# Oryza sativa OSJNBa0006L06.7 (60S ribosomal protein L17)

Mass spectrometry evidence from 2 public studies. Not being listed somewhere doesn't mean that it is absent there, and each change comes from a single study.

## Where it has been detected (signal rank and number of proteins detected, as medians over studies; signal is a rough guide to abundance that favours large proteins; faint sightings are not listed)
seedling: no. 310 of 4200 (1 study)
leaf: no. 4300 of 10000 (1 study)

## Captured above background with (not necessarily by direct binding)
pull-down from GPX1-overexpressing line vs wild type [pull-downs from native extracts of 2-week-old rice seedlings]: 3.2-fold (n=3)